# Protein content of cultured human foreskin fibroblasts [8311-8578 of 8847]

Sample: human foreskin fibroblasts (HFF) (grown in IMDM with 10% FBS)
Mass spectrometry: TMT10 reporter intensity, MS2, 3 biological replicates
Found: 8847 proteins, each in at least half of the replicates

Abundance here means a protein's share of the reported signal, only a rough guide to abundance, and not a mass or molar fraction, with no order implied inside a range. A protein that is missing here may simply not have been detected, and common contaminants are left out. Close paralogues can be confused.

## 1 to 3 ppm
ABCA1 (Phospholipid-transporting ATPase ABCA1); ACP6 (Lysophosphatidic acid phosphatase type 6); ADAMTS4 (A disintegrin and metalloproteinase with thrombospondin motifs 4); ADGRA3 (Adhesion G protein-coupled receptor A3); AGPAT2 (1-acyl-sn-glycerol-3-phosphate acyltransferase beta); ANKRD39 (Ankyrin repeat domain-containing protein 39); ANKRD46 (Ankyrin repeat domain-containing protein 46); ANKRD63 (Ankyrin repeat domain-containing protein 63); AOX1 (Aldehyde oxidase); APBA2 (Amyloid-beta A4 precursor protein-binding family A member 2); APLF (Aprataxin and PNK-like factor); ARHGEF19 (Rho guanine nucleotide exchange factor 19); ARHGEF9 (Rho guanine nucleotide exchange factor 9).
ARMC5 (Armadillo repeat-containing protein 5); ASTE1 (Single-strand DNA endonuclease ASTE1); ATXN7L3 (Ataxin-7-like protein 3); B3GALT6 (Beta-1,3-galactosyltransferase 6); BDP1 (Transcription factor TFIIIB component B'' homolog); BORCS7 (BLOC-1-related complex subunit 7); BTBD17 (BTB/POZ domain-containing protein 17); C16orf87 (UPF0547 protein C16orf87); CASD1 (N-acetylneuraminate (7)9-O-acetyltransferase); CBARP (Voltage-dependent calcium channel beta subunit-associated regulatory protein); CBX4 (E3 SUMO-protein ligase CBX4); CBY1 (Protein chibby homolog 1); CC2D2A (Coiled-coil and C2 domain-containing protein 2A).
CCDC125 (Coiled-coil domain-containing protein 125); CCDC61 (Centrosomal protein CCDC61); CDH4 (Cadherin-4); CENPO (Centromere protein O); CENPT (Centromere protein T); CEP162 (Centrosomal protein of 162 kDa); CEP20 (Centrosomal protein 20); CEP85L (Centrosomal protein of 85 kDa-like); CHN2 (Beta-chimaerin); CLK1 (Dual specificity protein kinase CLK1); CLN6 (Ceroid-lipofuscinosis neuronal protein 6); CNOT6 (CCR4-NOT transcription complex subunit 6); COA5 (Cytochrome c oxidase assembly factor 5).
COLGALT2 (Procollagen galactosyltransferase 2); CPAMD8 (C3 and PZP-like alpha-2-macroglobulin domain-containing protein 8); CRADD (Death domain-containing protein CRADD); CRAMP1 (Protein cramped-like); CRB2 (Protein crumbs homolog 2); CRIPTO/CRIPTO3 (Protein Cripto); CRTC1 (CREB-regulated transcription coactivator 1); CYP4F22 (Ultra-long-chain fatty acid omega-hydroxylase); DCX (Neuronal migration protein doublecortin); DGKD (Diacylglycerol kinase delta); DHRS3 (Short-chain dehydrogenase/reductase 3); DIXDC1 (Dixin); DNAJC18 (DnaJ homolog subfamily C member 18).
DNALI1 (Axonemal dynein light intermediate polypeptide 1); DPF1 (Zinc finger protein neuro-d4); DPH3 (Diphthamide biosynthesis protein 3); DPY19L3 (Protein C-mannosyl-transferase DPY19L3); DTX3 (Probable E3 ubiquitin-protein ligase DTX3); DUS4L (tRNA-dihydrouridine(20a/20b) synthase [NAD(P)+]-like); DUSP14 (Dual specificity protein phosphatase 14); DYNC2I2 (Cytoplasmic dynein 2 intermediate chain 2); EBAG9 (Receptor-binding cancer antigen expressed on SiSo cells); EEIG2 (EEIG family member 2); EFR3B (Protein EFR3 homolog B); EIF2B4 (Translation initiation factor eIF2B subunit delta); ENTPD5 (Nucleoside diphosphate phosphatase ENTPD5).
ENTPD7 (Ectonucleoside triphosphate diphosphohydrolase 7); EPC1 (Enhancer of polycomb homolog 1); ESCO1 (N-acetyltransferase ESCO1); FAM221A (Protein FAM221A); FAM98C (Protein FAM98C); FANCE (Fanconi anemia group E protein); FANCF (Fanconi anemia group F protein); FAT3 (Protocadherin Fat 3); FBXO46 (F-box only protein 46); FBXW9 (F-box/WD repeat-containing protein 9); FDX2 (Ferredoxin-2, mitochondrial); FOSB (Protein FosB); FRAT2 (GSK-3-binding protein FRAT2).
GALNT12 (Polypeptide N-acetylgalactosaminyltransferase 12); GANC (Neutral alpha-glucosidase C); GATA6 (Transcription factor GATA-6); GBA2 (Non-lysosomal glucosylceramidase); GCAT (2-amino-3-ketobutyrate coenzyme A ligase, mitochondrial); GCNT1 (Beta-1,3-galactosyl-O-glycosyl-glycoprotein beta-1,6-N-acetylglucosaminyltransferase); GGNBP2 (Gametogenetin-binding protein 2); GPANK1 (G patch domain and ankyrin repeat-containing protein 1); GPC2 (Glypican-2); GRAMD1B (Protein Aster-B); HAAO (3-hydroxyanthranilate 3,4-dioxygenase); HELB (DNA helicase B); HERPUD2 (Homocysteine-responsive endoplasmic reticulum-resident ubiquitin-like domain member 2 protein).
HS6ST1 (Heparan-sulfate 6-O-sulfotransferase 1); HSD17B1 (17-beta-hydroxysteroid dehydrogenase type 1); HSF2 (Heat shock factor protein 2); HVCN1 (Voltage-gated hydrogen channel 1); IFT46 (Intraflagellar transport protein 46 homolog); IGFBP6 (Insulin-like growth factor-binding protein 6); IL1RAP (Interleukin-1 receptor accessory protein); INS/INS-IGF2 (Insulin); IP6K2 (Inositol hexakisphosphate kinase 2); IVL (Involucrin); JMJD7 (Bifunctional peptidase and (3S)-lysyl hydroxylase JMJD7); KATNIP (Katanin-interacting protein); KCT2 (Keratinocyte-associated transmembrane protein 2).
KDM5A (Lysine-specific demethylase 5A); KIAA1549 (UPF0606 protein KIAA1549); KIAA1586 (E3 SUMO-protein ligase KIAA1586); KLHL12 (Kelch-like protein 12); KLK6 (Kallikrein-6); KMT2E (Inactive histone-lysine N-methyltransferase 2E); KRBA1 (Protein KRBA1); LCOR (Ligand-dependent corepressor); LETMD1 (LETM1 domain-containing protein 1); LGR4 (Leucine-rich repeat-containing G-protein coupled receptor 4); LIN52 (Protein lin-52 homolog); LMBRD2 (G-protein coupled receptor-associated protein LMBRD2); LRRC45 (Leucine-rich repeat-containing protein 45).
LRRC49 (Leucine-rich repeat-containing protein 49); MACROD1 (ADP-ribose glycohydrolase MACROD1); MAD2L1BP (MAD2L1-binding protein); MALSU1 (Mitochondrial assembly of ribosomal large subunit protein 1); MAN2C1 (Alpha-mannosidase 2C1); MAPKAPK5 (MAP kinase-activated protein kinase 5); MARK4 (MAP/microtubule affinity-regulating kinase 4); MBLAC1 (Metallo-beta-lactamase domain-containing protein 1); MCTS2 (Malignant T-cell-amplified sequence 2); METTL6 (tRNA N(3)-cytidine methyltransferase METTL6); MIB2 (E3 ubiquitin-protein ligase MIB2); MKNK2 (MAP kinase-interacting serine/threonine-protein kinase 2); MLH3 (DNA mismatch repair protein Mlh3).
MOCOS (Molybdenum cofactor sulfurase); MON1A (Vacuolar fusion protein MON1 homolog A); MPV17L2 (Mpv17-like protein 2); MSANTD4 (Myb/SANT-like DNA-binding domain-containing protein 4); MSL2 (E3 ubiquitin-protein ligase MSL2); MTBP (Mdm2-binding protein); MVB12B (Multivesicular body subunit 12B); MYBL2 (Myb-related protein B); NAP1L5 (Nucleosome assembly protein 1-like 5); NFE2L1 (Endoplasmic reticulum membrane sensor NFE2L1); NFKBIE (NF-kappa-B inhibitor epsilon); NOG (Noggin); NOVA1 (RNA-binding protein Nova-1).
NUDT19 (Acyl-coenzyme A diphosphatase NUDT19); NXPE3 (NXPE family member 3); OAF (Out at first protein homolog); OGFRL1 (Opioid growth factor receptor-like protein 1); OSBPL6 (Oxysterol-binding protein-related protein 6); OSCP1 (Protein OSCP1); OSMR (Oncostatin-M-specific receptor subunit beta); PABPC4L (Polyadenylate-binding protein 4-like); PABPC5 (Polyadenylate-binding protein 5); PACRGL (PACRG-like protein); PAK3 (Serine/threonine-protein kinase PAK 3); PAQR7 (Membrane progestin receptor alpha); PCLAF (PCNA-associated factor).
PCYOX1L (Prenylcysteine oxidase 1-like); PEX12 (Peroxisome assembly protein 12); PGAP1 (GPI inositol-deacylase); PKNOX1 (Homeobox protein PKNOX1); PLCB2 (1-phosphatidylinositol 4,5-bisphosphate phosphodiesterase beta-2); POTEI (POTE ankyrin domain family member I); PPIP5K1 (Inositol hexakisphosphate and diphosphoinositol-pentakisphosphate kinase 1); PPP1R1A (Protein phosphatase 1 regulatory subunit 1A); PPT2 (Lysosomal thioesterase PPT2); PRDM11 (PR domain-containing protein 11); PRDM5 (PR domain zinc finger protein 5); PROSER3 (Proline and serine rich 3); PRR14 (Proline-rich protein 14).
PRRX1 (Paired mesoderm homeobox protein 1); PTCD2 (Pentatricopeptide repeat-containing protein 2, mitochondrial); PTPRD (Receptor-type tyrosine-protein phosphatase delta); PUS10 (tRNA pseudouridine synthase Pus10); RAB19 (Ras-related protein Rab-19); RASGRF2 (Ras-specific guanine nucleotide-releasing factor 2); RCE1 (CAAX prenyl protease 2); RELL1 (RELT-like protein 1); REPS2 (RalBP1-associated Eps domain-containing protein 2); RFWD3 (E3 ubiquitin-protein ligase RFWD3); RFX2 (DNA-binding protein RFX2); RGMB (Repulsive guidance molecule B); RIT1 (GTP-binding protein Rit1).
RMDN2 (Regulator of microtubule dynamics protein 2); RNASE4 (Ribonuclease 4); RNFT1 (E3 ubiquitin-protein ligase RNFT1); RNFT2 (E3 ubiquitin-protein ligase RNFT2); RPGR (X-linked retinitis pigmentosa GTPase regulator); RPS6KA2 (Ribosomal protein S6 kinase alpha-2); RTN4R (Reticulon-4 receptor); SAP30L (Histone deacetylase complex subunit SAP30L); SCAPER (S phase cyclin A-associated protein in the endoplasmic reticulum); SCNN1A (Epithelial sodium channel subunit alpha); SEC14L2 (SEC14-like protein 2); SEC22A (Vesicle-trafficking protein SEC22a); SELENOK (Selenoprotein K).
SFR1 (Swi5-dependent recombination DNA repair protein 1 homolog); SHROOM1 (Protein Shroom1); SLC22A17 (Solute carrier family 22 member 17); SLC23A2 (Solute carrier family 23 member 2); SLC26A11 (Sodium-independent sulfate anion transporter); SLC39A1 (Zinc transporter ZIP1); SLC39A13 (Zinc transporter ZIP13); SLC49A4 (Solute carrier family 49 member 4); SMIM1 (Small integral membrane protein 1); SNCAIP (Synphilin-1); SNRK (SNF-related serine/threonine-protein kinase); SORCS2 (VPS10 domain-containing receptor SorCS2); SPATA33 (Spermatogenesis-associated protein 33).
SPOCK1 (Testican-1); SPON1 (Spondin-1); SPRY2 (Protein sprouty homolog 2); SSX2IP (Afadin- and alpha-actinin-binding protein); ST3GAL1 (CMP-N-acetylneuraminate-beta-galactosamide-alpha-2,3-sialyltransferase 1); STK17B (Serine/threonine-protein kinase 17B); STOML1 (Stomatin-like protein 1); STRADB (STE20-related kinase adapter protein beta); SUSD2 (Sushi domain-containing protein 2); SVIP (Small VCP/p97-interacting protein); TADA2B (Transcriptional adapter 2-beta); TBC1D14 (TBC1 domain family member 14); TBC1D16 (TBC1 domain family member 16).
TBC1D9 (TBC1 domain family member 9); TBKBP1 (TANK-binding kinase 1-binding protein 1); TCL1A (T-cell leukemia/lymphoma protein 1A); TEDC1 (Tubulin epsilon and delta complex protein 1); TFDP2 (Transcription factor Dp-2); THEM4 (Acyl-coenzyme A thioesterase THEM4); THUMPD2 (U6 snRNA (guanine-N(2))-methyltransferase THUMPD2); TIGD2 (Tigger transposable element-derived protein 2); TMEM132E (Transmembrane protein 132E); TMEM135 (Transmembrane protein 135); TMEM39A (Transmembrane protein 39A); TNFRSF10A (Tumor necrosis factor receptor superfamily member 10A); TPGS2 (Tubulin polyglutamylase complex subunit 2).
TRAF3IP2 (E3 ubiquitin ligase TRAF3IP2); TRIM41 (E3 ubiquitin-protein ligase TRIM41); TRMT12 (tRNA wybutosine-synthesizing protein 2 homolog); TUB (Tubby protein homolog); UBOX5 (RING finger protein 37); UCK1 (Uridine-cytidine kinase 1); ULK3 (Serine/threonine-protein kinase ULK3); UNC5B (Netrin receptor UNC5B); UNC5C (Netrin receptor UNC5C); URM1 (Ubiquitin-related modifier 1); WRAP73 (WD repeat-containing protein WRAP73); WTIP (Wilms tumor protein 1-interacting protein); ZBTB1 (Zinc finger and BTB domain-containing protein 1).
ZBTB17 (Zinc finger and BTB domain-containing protein 17); ZBTB48 (Zinc finger and BTB domain-containing protein 48); ZC3H10 (Zinc finger CCCH domain-containing protein 10); ZC3H8 (Zinc finger CCCH domain-containing protein 8); ZCCHC2 (Zinc finger CCHC domain-containing protein 2); ZFX/ZFY (Zinc finger X-chromosomal protein); ZHX1-C8orf76/C8orf76 (Zinc fingers and homeoboxes protein 1, isoform 2); ZNF174 (Zinc finger protein 174); ZNF264 (Zinc finger protein 264); ZNF286B; ZNF324 (Zinc finger protein 324A); ZNF414 (Zinc finger protein 414); ZNF431 (Zinc finger protein 431).
ZNF513 (Zinc finger protein 513); ZNF518B (Zinc finger protein 518B); ZNF664 (Zinc finger protein 664); ZNF7 (Zinc finger protein 7); ZNF738 (Zinc finger protein 738); ZNF8 (Zinc finger protein 8); ZSWIM7 (Zinc finger SWIM domain-containing protein 7); ZZZ3 (ZZ-type zinc finger-containing protein 3).